Title: Dolichyl-diphosphooligosaccharide--protein glycosyltransferase 48 kDa subunit (Ost48) in Drosophila melanogaster

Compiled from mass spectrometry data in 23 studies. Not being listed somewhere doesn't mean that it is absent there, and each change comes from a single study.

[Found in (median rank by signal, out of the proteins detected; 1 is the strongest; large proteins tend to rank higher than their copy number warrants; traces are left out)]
- male accessory gland; #31 of 1500 (1 study)
- S2R+ cells; #340 of 4200 (1 study)
- trachea; #160 of 700 (1 study)
- prepupa; #610 of 6900 (1 study)
- midgut; #400 of 1400 (3 studies, 370 to 930)
- embryo; #500 of 1600 (1 study)
- whole body; #760 of 3100 (3 studies, 630 to 980)
- testis; #1000 of 5700 (1 study)
- flight muscle; #650 of 2200 (1 study)
- female reproductive tract; #570 of 1700 (1 study)
- larva; #1000 of 5100 (2 studies, 1000 to 1100)
- head; #1000 of 4600 (4 studies, 300 to 1200)

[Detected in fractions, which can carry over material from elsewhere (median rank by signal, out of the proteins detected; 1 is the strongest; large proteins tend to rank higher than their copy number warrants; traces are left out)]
- S2 cells, lipid droplets; #74 of 4100 (1 study)
- Kc167 cells, nucleus; #80 of 3600 (1 study)
- L2-4 cells, soluble nuclear extract; #130 of 3800 (1 study)
- L2-4 cells, final pellet; #160 of 3300 (1 study)
- L2-4 cells, membranes; #230 of 3900 (1 study)
- L2-4 cells, chromatin; #220 of 3400 (1 study)
- embryo, nucleus; #240 of 3600 (1 study)
- ovarian somatic cells, chromatin; #110 of 690 (1 study)
- L2-4 cells, cytoplasm; #590 of 3300 (1 study)

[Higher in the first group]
- P. entomophila infection (16 h) vs uninfected [dissected guts of adult female Drosophila melanogaster]: 1.8x (n=5)

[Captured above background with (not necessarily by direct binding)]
- Golgi Mgat2-TurboID vs cytosolic V5-TurboID labeling [NeutrAvidin pull-downs of biotinylated proteins from fat body of Drosophila melanogaster larvae 6 h after wing imaginal disc ablation]: 2.6x (n=3)
- ER BirA*G3-ER vs cytosolic V5-TurboID labeling [NeutrAvidin pull-downs of biotinylated proteins from fat body of Drosophila melanogaster larvae 6 h after wing imaginal disc ablation]: 2.3x (n=3)
- Golgi Mgat2-TurboID vs cytosolic V5-TurboID labeling [NeutrAvidin pull-downs of biotinylated proteins from fat body of Drosophila melanogaster larvae 0 h after wing imaginal disc ablation]: 3.5x (n=3)
- ER BirA*G3-ER vs cytosolic V5-TurboID labeling [NeutrAvidin pull-downs of biotinylated proteins from fat body of Drosophila melanogaster larvae 0 h after wing imaginal disc ablation]: 2.3x (n=3)